== Phospholipid/glycerol acyltransferase domain-containing protein (PP_0756), Pseudomonas putida ==

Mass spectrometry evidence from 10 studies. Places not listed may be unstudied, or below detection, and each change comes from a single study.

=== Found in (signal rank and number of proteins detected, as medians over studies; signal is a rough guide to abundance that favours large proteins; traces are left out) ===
* cultured cells	rank 1200 of 2100 (10 studies, middle half 1100 to 1300)

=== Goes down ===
* 48 h vs 8 h in deepwell plates — Pseudomonas putida KT2440 engineered strain 2595 — 1.7-fold (n=3)
* CRISPRi of PP_0812, PP_0815 vs control strain — Pseudomonas putida KT2440 isoprenol-producing CRISPRi strains — 4.1-fold (n=3)